FI22313p1 (CG18490) in Drosophila melanogaster

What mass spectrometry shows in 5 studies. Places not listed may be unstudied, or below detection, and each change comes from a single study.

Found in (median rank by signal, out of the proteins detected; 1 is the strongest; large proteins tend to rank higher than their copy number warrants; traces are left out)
  prepupa — #4200 of 6900 (1 study)

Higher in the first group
  Fl(2)d knockdown vs lacZ control knockdown — Drosophila S2R+ cells — 1.7x (n=4)

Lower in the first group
  salm knockdown vs wild type — indirect flight muscles of adult Drosophila melanogaster — 1.9x (n=2)

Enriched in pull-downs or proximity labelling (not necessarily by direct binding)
  formaldehyde crosslinked vs non-crosslinked — oligo-dT polyA+ RNA pull-downs from Drosophila S2 cells — quantified only in FA (n=3)
  MIM-Emerald pull-down vs yw control pull-down — anti-GFP pull-downs from salivary glands of third instar Drosophila melanogaster larvae — 4.2x (n=4)